== 50S ribosomal protein L12, apicoplast, putative (PF3D7_0524600) in Plasmodium falciparum ==

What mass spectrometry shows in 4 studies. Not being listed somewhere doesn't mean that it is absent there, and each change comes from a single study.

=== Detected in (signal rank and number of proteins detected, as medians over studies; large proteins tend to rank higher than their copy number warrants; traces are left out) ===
- cultured cells (Plasmodium falciparum with Homo sapiens)	no. 1000 of 2500 (1 study)
- asexual blood stage (Plasmodium falciparum with Homo sapiens)	no. 1700 of 5900 (1 study)
- gametocytes	no. 1500 of 4300 (1 study)
- cultured cells	no. 1900 of 3800 (2 studies, 1700 to 2000)

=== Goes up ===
- Plasmodium falciparum gametocytes in cultured human red blood cells; GD1 knockout vs wild type, day 5: 1.7x (n=5)